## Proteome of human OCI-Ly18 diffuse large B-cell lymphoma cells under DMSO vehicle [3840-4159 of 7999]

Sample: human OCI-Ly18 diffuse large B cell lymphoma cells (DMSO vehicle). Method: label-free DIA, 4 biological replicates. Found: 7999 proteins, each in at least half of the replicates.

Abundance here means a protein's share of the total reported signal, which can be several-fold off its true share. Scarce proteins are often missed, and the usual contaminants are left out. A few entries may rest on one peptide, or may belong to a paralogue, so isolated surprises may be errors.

gene,accession,name,amount (ppm),seen in
SF3B5,Q9BWJ5,Splicing factor 3B subunit 5,16,4/4
WAPL,Q7Z5K2,Wings apart-like protein homolog,16,4/4
ZZEF1,O43149,Zinc finger ZZ-type and EF-hand domain-containing protein 1,16,4/4
RRAGA,Q7L523,Ras-related GTP-binding protein A,16,4/4
ANKRD13A,Q8IZ07,Ankyrin repeat domain-containing protein 13A,16,4/4
MICALL1,Q8N3F8,MICAL-like protein 1,16,4/4
PTPRCAP,Q14761,Protein tyrosine phosphatase receptor type C-associated protein,16,4/4
RAB33B,Q9H082,Ras-related protein Rab-33B,16,4/4
SRFBP1,Q8NEF9,Serum response factor-binding protein 1,16,4/4
GLE1,Q53GS7,mRNA export factor GLE1,16,4/4
INTS4,Q96HW7,Integrator complex subunit 4,16,4/4
ARFGEF2,Q9Y6D5,Brefeldin A-inhibited guanine nucleotide-exchange protein 2,16,4/4
WASH3P/WASH2P,C4AMC7,Putative WAS protein family homolog 3,16,4/4
TPM1,P09493,Tropomyosin alpha-1 chain,16,3/4
LZTFL1,Q9NQ48,Leucine zipper transcription factor-like protein 1,16,4/4
RABGEF1,Q9UJ41,Rab5 GDP/GTP exchange factor,16,4/4
NFRKB,Q6P4R8,Nuclear factor related to kappa-B-binding protein,16,4/4
DNAJC3,Q13217,DnaJ homolog subfamily C member 3,16,4/4
VKORC1L1,Q8N0U8,Vitamin K epoxide reductase complex subunit 1-like protein 1,16,4/4
SKA3,Q8IX90,Spindle and kinetochore-associated protein 3,16,4/4
CHCHD1,Q96BP2,Small ribosomal subunit protein mS37,16,4/4
BRAT1,Q6PJG6,Integrator complex assembly factor BRAT1,16,4/4
NPTN,Q9Y639,Neuroplastin,16,4/4
AP2A2,O94973,AP-2 complex subunit alpha-2,16,4/4
ATR,Q13535,Serine/threonine-protein kinase ATR,16,4/4
GRAMD4,Q6IC98,GRAM domain-containing protein 4,16,4/4
DHRS7B,Q6IAN0,Dehydrogenase/reductase SDR family member 7B,16,4/4
DCTN6,O00399,Dynactin subunit 6,16,4/4
GTPBP10,A4D1E9,GTP-binding protein 10,16,4/4
TBL2,Q9Y4P3,Transducin beta-like protein 2,16,4/4
XRN1,Q8IZH2,5'-3' exoribonuclease 1,16,4/4
CCS,O14618,Copper chaperone for superoxide dismutase,16,4/4
PRXL2A,Q9BRX8,Peroxiredoxin-like 2A,16,4/4
SUN1,O94901,SUN domain-containing protein 1,16,4/4
METTL14,Q9HCE5,N(6)-adenosine-methyltransferase non-catalytic subunit METTL14,16,4/4
HPF1,Q9NWY4,Histone PARylation factor 1,16,4/4
DOCK5,Q9H7D0,Dedicator of cytokinesis protein 5,16,4/4
ENO3,P13929,Beta-enolase,16,4/4
POM121C/POM121,A8CG34,Nuclear envelope pore membrane protein POM 121C,16,4/4
PACS1,Q6VY07,Phosphofurin acidic cluster sorting protein 1,16,4/4
SENP7,Q9BQF6,Sentrin-specific protease 7,16,4/4
ENTR1,Q96C92,Endosome-associated-trafficking regulator 1,16,4/4
PRRC2B,Q5JSZ5,Protein PRRC2B,16,4/4
NXT1,Q9UKK6,NTF2-related export protein 1,16,4/4
ITCH/WWP2/WWP1,Q96J02,E3 ubiquitin-protein ligase Itchy homolog,16,4/4
DDA1,Q9BW61,DET1- and DDB1-associated protein 1,16,4/4
RINT1,Q6NUQ1,RAD50-interacting protein 1,16,4/4
LTN1,O94822,E3 ubiquitin-protein ligase listerin,16,4/4
ZCRB1,Q8TBF4,Zinc finger CCHC-type and RNA-binding motif-containing protein 1,16,4/4
ERC1,Q8IUD2,ELKS/Rab6-interacting/CAST family member 1,16,4/4
PIP4K2A,P48426,Phosphatidylinositol 5-phosphate 4-kinase type-2 alpha,16,4/4
DCP1B,Q8IZD4,mRNA-decapping enzyme 1B,16,4/4
ESF1,Q9H501,ESF1 homolog,16,4/4
TMEM214,Q6NUQ4,Transmembrane protein 214,16,4/4
MTMR6,Q9Y217,"Phosphatidylinositol-3,5-bisphosphate 3-phosphatase MTMR6",16,4/4
CBLL1,Q75N03,E3 ubiquitin-protein ligase Hakai,16,4/4
MPEG1,Q2M385,Macrophage-expressed gene 1 protein,16,4/4
ATF7/ATF2,P17544,Cyclic AMP-dependent transcription factor ATF-7,16,4/4
ZNF93/ZNF92/ZNF431,P35789,Zinc finger protein 93,16,4/4
EXOC3,O60645,Exocyst complex component 3,16,4/4
NFKBIE,O00221,NF-kappa-B inhibitor epsilon,16,4/4
NOPCHAP1,Q8N5I9,NOP protein chaperone 1,16,4/4
TMEM209,Q96SK2,Transmembrane protein 209,16,4/4
NVL,O15381,Nuclear valosin-containing protein-like,16,4/4
GSTZ1,O43708,Maleylacetoacetate isomerase,15,4/4
TINF2,Q9BSI4,TERF1-interacting nuclear factor 2,15,4/4
TBC1D23,Q9NUY8,TBC1 domain family member 23,15,4/4
ATXN3,P54252,Ataxin-3,15,4/4
MIEF1,Q9NQG6,Mitochondrial dynamics protein MIEF1,15,4/4
SCD5,Q86SK9,Stearoyl-CoA desaturase 5,15,4/4
AIDA,Q96BJ3,"Axin interactor, dorsalization-associated protein",15,4/4
ERCC6,Q03468,DNA excision repair protein ERCC-6,15,4/4
FIS1,Q9Y3D6,Mitochondrial fission 1 protein,15,4/4
TRAF6,Q9Y4K3,TNF receptor-associated factor 6,15,4/4
YIPF4,Q9BSR8,Protein YIPF4,15,4/4
ROMO1,P60602,Reactive oxygen species modulator 1,15,4/4
SCAF1,Q9H7N4,"Splicing factor, arginine/serine-rich 19",15,4/4
PPP4R3B,Q5MIZ7,Serine/threonine-protein phosphatase 4 regulatory subunit 3B,15,4/4
CUTA,O60888,Protein CutA,15,4/4
BNIP1,Q12981,Vesicle transport protein SEC20,15,4/4
CREBBP,Q92793,CREB-binding protein,15,4/4
ABCC1,P33527,Multidrug resistance-associated protein 1,15,4/4
PJA2,O43164,E3 ubiquitin-protein ligase Praja-2,15,4/4
PEX6,Q13608,Peroxisomal ATPase PEX6,15,4/4
CD59,P13987,CD59 glycoprotein,15,4/4
CREG1,O75629,Protein CREG1,15,4/4
MIPEP,Q99797,Mitochondrial intermediate peptidase,15,4/4
CAMK2G/CAMK2B,Q13555,Calcium/calmodulin-dependent protein kinase type II subunit gamma,15,4/4
ENAH,Q8N8S7,Protein enabled homolog,15,4/4
INTS9,Q9NV88,Integrator complex subunit 9,15,4/4
WASF1,Q92558,Actin-binding protein WASF1,15,4/4
BSDC1,Q9NW68,BSD domain-containing protein 1,15,4/4
PTK7,Q13308,Inactive tyrosine-protein kinase 7,15,4/4
NBAS,A2RRP1,NBAS subunit of NRZ tethering complex,15,4/4
ALG2,Q9H553,"Alpha-1,3/1,6-mannosyltransferase ALG2",15,4/4
EIF2D,P41214,Eukaryotic translation initiation factor 2D,15,4/4
ARID1B,Q8NFD5,AT-rich interactive domain-containing protein 1B,15,4/4
NFU1,Q9UMS0,"NFU1 iron-sulfur cluster scaffold homolog, mitochondrial",15,4/4
ATAD5,Q96QE3,ATPase family AAA domain-containing protein 5,15,4/4
DERPC,P0CG12,Decreased expression in renal and prostate cancer protein,15,4/4
CDCA2,Q69YH5,Cell division cycle-associated protein 2,15,4/4
AHCYL2,Q96HN2,Adenosylhomocysteinase 3,15,4/4
ENOSF1,Q7L5Y1,Mitochondrial enolase superfamily member 1,15,4/4
MASTL,Q96GX5,Serine/threonine-protein kinase greatwall,15,4/4
RABEP2,Q9H5N1,Rab GTPase-binding effector protein 2,15,4/4
EFL1,Q7Z2Z2,Elongation factor-like GTPase 1,15,4/4
PODXL,O00592,Podocalyxin,15,4/4
SNX15,Q9NRS6,Sorting nexin-15,15,4/4
EIF2AK3,Q9NZJ5,Eukaryotic translation initiation factor 2-alpha kinase 3,15,4/4
HIF1AN,Q9NWT6,Hypoxia-inducible factor 1-alpha inhibitor,15,4/4
DTX3L,Q8TDB6,E3 ubiquitin-protein ligase DTX3L,15,4/4
ZBTB8OS,Q8IWT0,Protein archease,15,4/4
XPO6,Q96QU8,Exportin-6,15,4/4
CCDC88A,Q3V6T2,Girdin,15,4/4
KIF20B,Q96Q89,Kinesin-like protein KIF20B,15,4/4
PLS3,P13797,Plastin-3,15,4/4
MIF4GD,A9UHW6,MIF4G domain-containing protein,15,4/4
BLK,P51451,Tyrosine-protein kinase Blk,15,4/4
RPP38,P78345,Ribonuclease P protein subunit p38,15,4/4
DCAF16,Q9NXF7,DDB1- and CUL4-associated factor 16,15,4/4
COX7A2,P14406,"Cytochrome c oxidase subunit 7A2, mitochondrial",15,4/4
ARL1,P40616,ADP-ribosylation factor-like protein 1,15,4/4
TIMM23,O14925,Mitochondrial import inner membrane translocase subunit Tim23,15,4/4
HDGFL3,Q9Y3E1,Hepatoma-derived growth factor-related protein 3,15,4/4
SLX9,Q9NSI2,Ribosome biogenesis protein SLX9 homolog,15,4/4
PSMG3,Q9BT73,Proteasome assembly chaperone 3,15,4/4
NRAS,P01111,GTPase NRas,15,4/4
FBXO5,Q9UKT4,F-box only protein 5,15,4/4
LEF1/TCF7/TCF7L2,Q9UJU2,Lymphoid enhancer-binding factor 1,15,4/4
SGO2,Q562F6,Shugoshin 2,15,4/4
ARHGAP27,Q6ZUM4,Rho GTPase-activating protein 27,15,4/4
EXOSC1,Q9Y3B2,Exosome complex component CSL4,15,4/4
MARS2,Q96GW9,"Methionine--tRNA ligase, mitochondrial",15,4/4
LYRM2,Q9NU23,LYR motif-containing protein 2,15,4/4
AICDA,Q9GZX7,Single-stranded DNA cytosine deaminase,15,4/4
LRRC8A,Q8IWT6,Volume-regulated anion channel subunit LRRC8A,15,4/4
PCCA,P05165,"Propionyl-CoA carboxylase alpha chain, mitochondrial",15,4/4
TRPT1,Q86TN4,tRNA 2'-phosphotransferase 1,15,4/4
TM9SF3,Q9HD45,Transmembrane 9 superfamily member 3,15,4/4
TUBGCP6,Q96RT7,Gamma-tubulin complex component 6,15,4/4
TIMM29,Q9BSF4,Mitochondrial import inner membrane translocase subunit Tim29,15,4/4
AATF,Q9NY61,Protein AATF,15,4/4
TBCC,Q15814,Tubulin-specific chaperone C,15,4/4
GPATCH8,Q9UKJ3,G patch domain-containing protein 8,15,4/4
MFN1,Q8IWA4,Mitofusin-1,15,4/4
FADS1,O60427,Acyl-CoA (8-3)-desaturase,15,4/4
EXOSC8,Q96B26,Exosome complex component RRP43,15,4/4
BAHD1,Q8TBE0,Bromo adjacent homology domain-containing 1 protein,15,4/4
METTL2B,Q6P1Q9,tRNA N(3)-cytidine methyltransferase METTL2B,15,4/4
EIF4ENIF1,Q9NRA8,Eukaryotic translation initiation factor 4E transporter,15,4/4
TTC5,Q8N0Z6,Tetratricopeptide repeat protein 5,15,4/4
TRAFD1,O14545,TRAF-type zinc finger domain-containing protein 1,15,4/4
RNF31,Q96EP0,E3 ubiquitin-protein ligase RNF31,15,4/4
NFIA,Q12857,Nuclear factor 1 A-type,15,4/4
MED17,Q9NVC6,Mediator of RNA polymerase II transcription subunit 17,15,4/4
MTHFR,P42898,Methylenetetrahydrofolate reductase (NADPH),15,4/4
TIMM17B,O60830,Mitochondrial import inner membrane translocase subunit Tim17-B,15,4/4
HECTD3,Q5T447,E3 ubiquitin-protein ligase HECTD3,15,4/4
SLC25A25/SLC25A23,Q6KCM7,Mitochondrial adenyl nucleotide antiporter SLC25A25,15,4/4
PIK3C2B,O00750,Phosphatidylinositol 4-phosphate 3-kinase C2 domain-containing subunit beta,15,4/4
FUNDC2,Q9BWH2,FUN14 domain-containing protein 2,15,4/4
ANKRD52,Q8NB46,Serine/threonine-protein phosphatase 6 regulatory ankyrin repeat subunit C,15,4/4
PLD3,Q8IV08,5'-3' exonuclease PLD3,15,4/4
MZT2B,Q6NZ67,Mitotic-spindle organizing protein 2B,15,4/4
DNAJB4,Q9UDY4,DnaJ homolog subfamily B member 4,15,4/4
PAAF1,Q9BRP4,Proteasomal ATPase-associated factor 1,15,4/4
PPIG,Q13427,Peptidyl-prolyl cis-trans isomerase G,15,4/4
TMEM201,Q5SNT2,Transmembrane protein 201,15,4/4
IFIT5,Q13325,Interferon-induced protein with tetratricopeptide repeats 5,15,4/4
GGPS1,O95749,Geranylgeranyl pyrophosphate synthase,15,4/4
PAXIP1,Q6ZW49,PAX-interacting protein 1,15,4/4
GHDC,Q8N2G8,GH3 domain-containing protein,15,4/4
COQ8A,Q8NI60,"Atypical kinase COQ8A, mitochondrial",15,4/4
ELMOD2,Q8IZ81,ELMO domain-containing protein 2,15,4/4
TRIM27,P14373,Zinc finger protein RFP,15,4/4
BRAP,Q7Z569,BRCA1-associated protein,15,4/4
LIPT2,A6NK58,"Octanoyl-[acyl-carrier-protein]:protein N-octanoyltransferase LIPT2, mitochondrial",15,4/4
CCDC117,Q8IWD4,Coiled-coil domain-containing protein 117,15,4/4
ZFP91,Q96JP5,E3 ubiquitin-protein ligase ZFP91,14,4/4
CELF2,O95319,CUGBP Elav-like family member 2,14,4/4
ZNF267/ZNF35,Q14586,Zinc finger protein 267,14,3/4
HSPA13,P48723,Heat shock 70 kDa protein 13,14,4/4
GGA3,Q9NZ52,ADP-ribosylation factor-binding protein GGA3,14,4/4
HSF1,Q00613,Heat shock factor protein 1,14,4/4
TMEM102,Q8N9M5,Transmembrane protein 102,14,4/4
ANO6,Q4KMQ2,Anoctamin-6,14,4/4
IFT25,Q9Y547,Intraflagellar transport protein 25 homolog,14,4/4
F8A1,P23610,40-kDa huntingtin-associated protein,14,4/4
PCCB,P05166,"Propionyl-CoA carboxylase beta chain, mitochondrial",14,4/4
CRYZL1,O95825,Quinone oxidoreductase-like protein 1,14,4/4
SETD7,Q8WTS6,Histone-lysine N-methyltransferase SETD7,14,4/4
GTF2H3,Q13889,General transcription factor IIH subunit 3,14,4/4
METTL3,Q86U44,N(6)-adenosine-methyltransferase catalytic subunit METTL3,14,4/4
STAM2,O75886,Signal transducing adapter molecule 2,14,4/4
ERCC6L,Q2NKX8,DNA excision repair protein ERCC-6-like,14,4/4
GEMIN6,Q8WXD5,Gem-associated protein 6,14,4/4
DAP,P51397,Death-associated protein 1,14,3/4
PGGT1B,P53609,Geranylgeranyl transferase type-1 subunit beta,14,4/4
TMED4,Q7Z7H5,Transmembrane emp24 domain-containing protein 4,14,4/4
MAN1A1,P33908,"Mannosyl-oligosaccharide 1,2-alpha-mannosidase IA",14,4/4
SNX17,Q15036,Sorting nexin-17,14,4/4
PNKP,Q96T60,Bifunctional polynucleotide phosphatase/kinase,14,4/4
MAPK8/MAPK10/MAPK9,P45983,Mitogen-activated protein kinase 8,14,4/4
SPTLC2,O15270,Serine palmitoyltransferase 2,14,4/4
BRD7,Q9NPI1,Bromodomain-containing protein 7,14,4/4
LGALS9,O00182,Galectin-9,14,4/4
DNAJC1,Q96KC8,DnaJ homolog subfamily C member 1,14,4/4
HAGH,Q16775,"Hydroxyacylglutathione hydrolase, mitochondrial",14,4/4
MLLT1,Q03111,Protein ENL,14,4/4
DENND4C,Q5VZ89,DENN domain-containing protein 4C,14,4/4
ISCA1,Q9BUE6,"Iron-sulfur cluster assembly 1 homolog, mitochondrial",14,4/4
ANKRD17,O75179,Ankyrin repeat domain-containing protein 17,14,4/4
BCR,P11274,Breakpoint cluster region protein,14,4/4
SP110,Q9HB58,Sp110 nuclear body protein,14,4/4
KYAT1,Q16773,Kynurenine--oxoglutarate transaminase 1,14,4/4
POGK,Q9P215,Pogo transposable element with KRAB domain,14,4/4
GPRASP2,Q96D09,G-protein coupled receptor-associated sorting protein 2,14,4/4
ACTR10,Q9NZ32,Actin-related protein 10,14,4/4
RNF138,Q8WVD3,E3 ubiquitin-protein ligase RNF138,14,4/4
HMG20A,Q9NP66,High mobility group protein 20A,14,4/4
CDKN2C,P42773,Cyclin-dependent kinase 4 inhibitor C,14,4/4
EAPP,Q56P03,E2F-associated phosphoprotein,14,4/4
RAB39B,Q96DA2,Ras-related protein Rab-39B,14,4/4
APOBEC3D/APOBEC3C/APOBEC3F,Q96AK3,DNA dC->dU-editing enzyme APOBEC-3D,14,4/4
BAG1,Q99933,BAG family molecular chaperone regulator 1,14,4/4
GPATCH1,Q9BRR8,G patch domain-containing protein 1,14,4/4
ATP11A,P98196,Phospholipid-transporting ATPase IH,14,4/4
RABGGTA,Q92696,Geranylgeranyl transferase type-2 subunit alpha,14,4/4
DHPS,P49366,Deoxyhypusine synthase,14,4/4
TAF4,O00268,Transcription initiation factor TFIID subunit 4,14,4/4
TBP/TBPL2,P20226,TATA-box-binding protein,14,4/4
DHX35,Q9H5Z1,Probable ATP-dependent RNA helicase DHX35,14,4/4
TGS1,Q96RS0,Trimethylguanosine synthase,14,4/4
RASA2,Q15283,Ras GTPase-activating protein 2,14,4/4
JUP,P14923,Junction plakoglobin,14,4/4
TSPO,P30536,Translocator protein,14,4/4
DCAF12,Q5T6F0,DDB1- and CUL4-associated factor 12,14,4/4
PTP4A1,Q93096,Protein tyrosine phosphatase type IVA 1,14,4/4
TLE5,Q08117,TLE family member 5,14,4/4
PLSCR3,Q9NRY6,Phospholipid scramblase 3,14,4/4
CEP97,Q8IW35,Centrosomal protein of 97 kDa,14,4/4
RALGAPB,Q86X10,Ral GTPase-activating protein subunit beta,14,4/4
CDC7,O00311,Cell division cycle 7-related protein kinase,14,4/4
SMIM12,Q96EX1,Small integral membrane protein 12,14,4/4
SUGP1,Q8IWZ8,SURP and G-patch domain-containing protein 1,14,4/4
CMIP,Q8IY22,C-Maf-inducing protein,14,4/4
MAP4K1,Q92918,Mitogen-activated protein kinase kinase kinase kinase 1,14,4/4
BAD,Q92934,Bcl2-associated agonist of cell death,14,4/4
SLC43A1,O75387,Large neutral amino acids transporter small subunit 3,14,4/4
HAX1,O00165,HCLS1-associated protein X-1,14,4/4
CUSTOS,Q96C57,Protein CUSTOS,14,4/4
SETMAR,Q53H47,Histone-lysine N-methyltransferase SETMAR,14,4/4
GK,P32189,Glycerol kinase,14,4/4
RRAS2,P62070,Ras-related protein R-Ras2,14,4/4
HMMR,O75330,Hyaluronan mediated motility receptor,14,4/4
CENATAC,Q86UT8,Centrosomal AT-AC splicing factor,14,4/4
CENPU,Q71F23,Centromere protein U,14,4/4
MALSU1,Q96EH3,Mitochondrial assembly of ribosomal large subunit protein 1,14,4/4
FASTKD5,Q7L8L6,"FAST kinase domain-containing protein 5, mitochondrial",14,4/4
SLC44A2,Q8IWA5,Choline transporter-like protein 2,14,4/4
CDK7,P50613,Cyclin-dependent kinase 7,14,4/4
CDK13,Q14004,Cyclin-dependent kinase 13,14,4/4
RBFOX2/RBFOX1,O43251,RNA binding protein fox-1 homolog 2,14,4/4
TRIM32,Q13049,E3 ubiquitin-protein ligase TRIM32,14,4/4
AK6,Q9Y3D8,Adenylate kinase isoenzyme 6,14,4/4
GMNN,O75496,Geminin,14,4/4
FRYL,O94915,Protein furry homolog-like,14,4/4
ZNF7,P17097,Zinc finger protein 7,14,4/4
RPTOR,Q8N122,Regulatory-associated protein of mTOR,14,4/4
LSM1,O15116,U6 snRNA-associated Sm-like protein LSm1,14,4/4
FTO,Q9C0B1,Alpha-ketoglutarate-dependent dioxygenase FTO,14,4/4
CDC20,Q12834,Cell division cycle protein 20 homolog,14,4/4
LETMD1,Q6P1Q0,LETM1 domain-containing protein 1,14,4/4
TMEM259,Q4ZIN3,Membralin,14,4/4
PIGK,Q92643,GPI-anchor transamidase,14,4/4
RSRC2,Q7L4I2,Arginine/serine-rich coiled-coil protein 2,14,4/4
CDK2AP1/CDK2AP2,O14519,Cyclin-dependent kinase 2-associated protein 1,14,4/4
ACBD3,Q9H3P7,Golgi resident protein GCP60,14,4/4
ERAP2,Q6P179,Endoplasmic reticulum aminopeptidase 2,14,4/4
TENT4B,Q8NDF8,Terminal nucleotidyltransferase 4B,14,4/4
Mgu,P10746,Uroporphyrinogen-III synthase,14,4/4
E2F5,Q15329,Transcription factor E2F5,14,4/4
ZNF280C,Q8ND82,Zinc finger protein 280C,14,4/4
KIFBP,Q96EK5,KIF-binding protein,14,4/4
MED27,Q6P2C8,Mediator of RNA polymerase II transcription subunit 27,13,4/4
ACTR1B,P42025,Beta-centractin,13,4/4
LIN54,Q6MZP7,Protein lin-54 homolog,13,4/4
MYLK,Q15746,"Myosin light chain kinase, smooth muscle",13,4/4
MPC1,Q9Y5U8,Mitochondrial pyruvate carrier 1,13,4/4
PTRH1,Q86Y79,Peptidyl-tRNA hydrolase,13,4/4
CPVL,Q9H3G5,Probable serine carboxypeptidase CPVL,13,4/4
HAUS3,Q68CZ6,HAUS augmin-like complex subunit 3,13,4/4
SFSWAP,Q12872,"Splicing factor, suppressor of white-apricot homolog",13,4/4
RPS19BP1,Q86WX3,Active regulator of SIRT1,13,4/4
MOB3A/MOB3B,Q96BX8,MOB kinase activator 3A,13,4/4
CHAC2,Q8WUX2,Glutathione-specific gamma-glutamylcyclotransferase 2,13,4/4
BABAM2,Q9NXR7,BRISC and BRCA1-A complex member 2,13,4/4
TPRKB,Q9Y3C4,EKC/KEOPS complex subunit TPRKB,13,4/4
NARF,Q9UHQ1,Nuclear prelamin A recognition factor,13,4/4
CAMK1D,Q8IU85,Calcium/calmodulin-dependent protein kinase type 1D,13,4/4
MYO1G,B0I1T2,Unconventional myosin-Ig,13,4/4
HMGN3,Q15651,High mobility group nucleosome-binding domain-containing protein 3,13,4/4
PPP2R5A,Q15172,Serine/threonine-protein phosphatase 2A 56 kDa regulatory subunit alpha isoform,13,4/4
MRPS21,P82921,Small ribosomal subunit protein bS21m,13,4/4
UBE4B,O95155,Ubiquitin conjugation factor E4 B,13,4/4
RRM2B,Q7LG56,Ribonucleoside-diphosphate reductase subunit M2 B,13,4/4
CACHD1,Q5VU97,VWFA and cache domain-containing protein 1,13,4/4
FYTTD1,Q96QD9,UAP56-interacting factor,13,4/4
GTF2H1,P32780,General transcription factor IIH subunit 1,13,4/4
EAF1,Q96JC9,ELL-associated factor 1,13,4/4
MGAT2,Q10469,"Alpha-1,6-mannosyl-glycoprotein 2-beta-N-acetylglucosaminyltransferase",13,4/4
KIF13B,Q9NQT8,Kinesin-like protein KIF13B,13,4/4
NDOR1,Q9UHB4,NADPH-dependent diflavin oxidoreductase 1,13,4/4
LCMT1,Q9UIC8,Leucine carboxyl methyltransferase 1,13,4/4
CSNK1G1/CSNK1G2/CSNK1G3,Q9HCP0,Casein kinase I isoform gamma-1,13,4/4
ERCC1,P07992,DNA excision repair protein ERCC-1,13,4/4
SNIP1,Q8TAD8,Smad nuclear-interacting protein 1,13,4/4
ACAD8,Q9UKU7,"Isobutyryl-CoA dehydrogenase, mitochondrial",13,4/4
NCAM1,P13591,Neural cell adhesion molecule 1,13,4/4
ACSS1,Q9NUB1,"Acetyl-coenzyme A synthetase 2-like, mitochondrial",13,4/4